## Rattus norvegicus Aspartate aminotransferase, cytoplasmic (Got1)

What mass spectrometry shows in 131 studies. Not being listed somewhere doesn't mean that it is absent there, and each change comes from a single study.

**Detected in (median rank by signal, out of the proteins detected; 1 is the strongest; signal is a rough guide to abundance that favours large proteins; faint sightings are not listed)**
* left ventricle [rank 32 of 5400 (1 study)]
* frontal cortex [rank 54 of 5800 (2 studies, 46 to 61)]
* right atrium [rank 55 of 5700 (1 study)]
* right ventricle [rank 48 of 3200 (2 studies, 38 to 57)]
* left atrium [rank 65 of 5600 (1 study)]
* medial amygdala [rank 59 of 4500 (1 study)]
* cerebellum molecular layer [rank 67 of 5100 (1 study)]
* brain [rank 55 of 3200 (9 studies, middle half 33 to 70)]
* hippocampus [rank 67 of 4000 (11 studies, middle half 59 to 84)]
* neocortex [rank 61 of 3300 (1 study)]
* cerebellar white matter [rank 75 of 4900 (1 study)]
* trigeminal ganglion [rank 75 of 4800 (1 study)]
* spinal cord [rank 86 of 5500 (4 studies, 48 to 120)]
* nucleus accumbens [rank 92 of 5900 (2 studies, 59 to 120)]
* heart left ventricle [rank 74 of 3000 (6 studies, 28 to 140)]
* heart [rank 62 of 2100 (14 studies, middle half 50 to 72)]
* muscle [rank 52 of 1400 (1 study)]
* PC12 cells [rank 85 of 3600 (3 studies, 77 to 850)]
* lateral septum [rank 88 of 3800 (1 study)]
* skeletal muscle [rank 75 of 2600 (2 studies, 61 to 89)]
* visual cortex [rank 69 of 1900 (1 study)]
* cochlea [rank 74 of 2000 (1 study)]
* tibialis anterior muscle [rank 43 of 640 (1 study)]
* plantaris muscle [rank 57 of 1100 (1 study)]
* cardiomyocytes [rank 110 of 3500 (4 studies, 56 to 320)]
* gastrocnemius muscle [rank 39 of 400 (1 study)]
* medial prefrontal cortex [rank 130 of 4500 (1 study)]
* cerebrospinal fluid [rank 62 of 730 (2 studies, 41 to 84)]
* retina [rank 55 of 520 (2 studies, 47 to 63)]
* spinal dorsal horn [rank 100 of 1700 (1 study)]
* NR8383 macrophages [rank 92 of 1300 (1 study)]
* oligodendrocyte precursor cells [rank 160 of 3400 (1 study)]
* ovary [rank 140 of 2400 (1 study)]
* cerebral cortex [rank 180 of 3900 (1 study)]
* primitive heart tube [rank 270 of 7100 (1 study)]
* heart ventricle [rank 160 of 2100 (1 study)]
* cultured neuronal cells [rank 280 of 6300 (1 study)]
* NR8383 cells [rank 240 of 3700 (2 studies, 100 to 370)]
* astrocytes [rank 250 of 3700 (1 study)]
* saliva [rank 82 of 360 (1 study)]
* intestinal fluid [rank 96 of 480 (1 study)]
* kidney [rank 280 of 4000 (6 studies, 160 to 460)]
* liver [rank 250 of 3000 (14 studies, middle half 170 to 350)]
* neurointermediate lobe of pituitary [rank 390 of 7400 (2 studies, 270 to 500)]
* Sertoli cells [rank 320 of 4400 (1 study)]
* ependymal cells [rank 170 of 1100 (1 study)]
* cortical neurons [rank 320 of 3300 (2 studies, 170 to 460)]
* kidney tubules [rank 430 of 5900 (1 study)]
* submandibular gland [rank 400 of 4700 (1 study)]
* cardiac fibroblasts [rank 320 of 2800 (1 study)]
* heart primordium [rank 540 of 7200 (1 study)]
* thymus [rank 410 of 3800 (1 study)]
* bronchoalveolar lavage fluid [rank 190 of 470 (1 study)]
* INS-1 832/13 cells [rank 520 of 3200 (1 study)]
* C6 cells [rank 310 of 1100 (2 studies, 190 to 440)]
* cardiomyocyte-neuron co-culture [rank 490 of 2500 (1 study)]
* glomerulus [rank 770 of 6200 (1 study)]
* prostate [rank 630 of 3900 (1 study)]
* spermatids [rank 700 of 4200 (1 study)]
* INS-1 cells [rank 770 of 5000 (1 study)]
* urine [rank 480 of 1900 (1 study)]
* spermatocytes [rank 790 of 4300 (1 study)]
* lung [rank 860 of 5100 (3 studies, 740 to 1000)]
* RCS cells [rank 710 of 3400 (1 study)]
* INS-1E cells [rank 1000 of 6300 (2 studies)]
* skin [rank 370 of 780 (1 study)]
* spleen [rank 700 of 2600 (1 study)]
* testis [rank 810 of 3000 (4 studies, 550 to 900)]
* colon [rank 690 of 1800 (1 study)]
* bone marrow mesenchymal stromal cells [rank 1400 of 7300 (1 study)]
* primary hepatocytes [rank 830 of 2200 (1 study)]
* atrial cardiomyocytes [rank 1600 of 4400 (1 study)]
* R28 cells [rank 1800 of 4200 (1 study)]

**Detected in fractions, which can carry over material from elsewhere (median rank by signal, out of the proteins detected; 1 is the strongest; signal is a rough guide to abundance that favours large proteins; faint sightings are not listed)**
* prefrontal cortex, synaptosol [rank 32 of 850 (1 study)]
* frontal cortex, synaptosomes [rank 110 of 6700 (1 study)]
* prefrontal cortex, cytosol [rank 50 of 1200 (2 studies, 49 to 50)]
* outer renal cortex, depleted of abundant proteins [rank 58 of 1500 (1 study)]
* prefrontal cortex, non-synaptic mitochondria [rank 50 of 960 (1 study)]
* striatum, membranes [rank 89 of 2400 (1 study)]
* hippocampus, synaptoneurosomes [rank 110 of 3800 (1 study)]
* juxtamedullary renal cortex, depleted of abundant proteins [rank 70 of 1500 (1 study)]
* hippocampus, synaptosomes [rank 97 of 2100 (1 study)]
* right ventricle, mitochondria [rank 150 of 2500 (1 study)]
* neonatal ventricular myocytes, culture medium [rank 78 of 620 (1 study)]
* cultured neuronal cells, culture medium [rank 200 of 2900 (1 study)]
* prefrontal cortex, synaptosomes [rank 160 of 1800 (1 study)]
* heart, mitochondria [rank 120 of 790 (1 study)]
* cultured neurons, membranes [rank 200 of 2300 (1 study)]
* PC12 cells, culture medium [rank 190 of 1600 (2 studies, 89 to 290)]
* INS-1E cells, cytoplasm [rank 400 of 6800 (1 study)]
* liver, microsomes [rank 790 of 5400 (1 study)]

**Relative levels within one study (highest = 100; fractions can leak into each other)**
* left ventricle 100, right ventricle 91, right atrium 45, left atrium 41
* heart 100, skeletal muscle 82, brain 46, liver 13, down to lung 2
* skeletal muscle 100, kidney 30, testis 7, lung 6
* brain 100, kidney 32, liver 30, testis 10
* fractions of INS-1E cells: cytoplasm 100, whole 25, nucleus 1, membranes 1

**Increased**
* 7-day myotubes vs undifferentiated myoblasts, in membrane-enriched fraction of rat L6 myoblast cell line differentiated into myotubes: 1.9-fold (n=3)

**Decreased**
* myocardial infarction vs sham operation, 15 days after operation, in heart tissue of rats: 1.6-fold (n=3)
* Tbx18 transduction vs GFP transduction, in neonatal rat ventricular myocytes in culture: 1.8-fold (n=5)

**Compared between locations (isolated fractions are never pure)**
* synaptic vesicle fraction vs synaptosome fraction, in Rattus norvegicus brain: 16-fold lower (n=3)
* brain vs liver, in Rattus norvegicus: 3.4-fold higher (n=3)
* cardiac fibroblasts vs cardiomyocytes, in Rattus norvegicus: 3.9-fold lower (n=3)
* cytoplasm vs total lysate, in Rattus norvegicus INS-1E cells: 2.8-fold higher (n=3)
* membrane fraction vs total lysate, in Rattus norvegicus INS-1E cells: 47-fold lower (n=3)
* nucleus vs total lysate, in Rattus norvegicus INS-1E cells: 30-fold lower (n=3)
* kidney vs lung, in Rattus norvegicus: 7.7-fold higher (n=8, technical repeats)
* left atrium vs left ventricle, in heart tissue of rats: 2.4-fold lower (n=3)
* liver vs brain, in Rattus norvegicus: 3.7-fold lower (n=8, technical repeats)
* lung vs kidney, in Rattus norvegicus: 5.6-fold lower (n=4)
* skeletal muscle vs liver, both fresh frozen, in Rattus norvegicus: 13-fold higher (n=4)
* right atrium vs right ventricle, in heart tissue of rats: 2-fold lower (n=3)
* leg muscle vs kidney, in Rattus norvegicus: 3.6-fold higher (n=4)
* testis vs liver, both fresh frozen, in Rattus norvegicus: 3-fold lower (n=4)
* testis vs kidney, in Rattus norvegicus: 4.4-fold lower (n=4)
* testis vs liver, in Rattus norvegicus: 2.6-fold lower (n=3)